Glyoxalase II (Os01g0667200), Oryza sativa

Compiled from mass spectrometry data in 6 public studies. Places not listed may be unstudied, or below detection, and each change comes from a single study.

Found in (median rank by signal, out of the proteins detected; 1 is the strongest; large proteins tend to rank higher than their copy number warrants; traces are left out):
• shoot (Oryza sativa with Rhizoctonia solani): rank 1100 of 4300 (1 study)
• shoot: rank 1300 of 4300 (1 study)
• seedling: rank 1500 of 4200 (1 study)
• leaf: rank 2700 of 7700 (4 studies, 1300 to 3500)
• seed: rank 4000 of 6000 (1 study)

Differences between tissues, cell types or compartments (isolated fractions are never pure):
• Oryza sativa; seed vs leaf: 5.3× lower (n=3)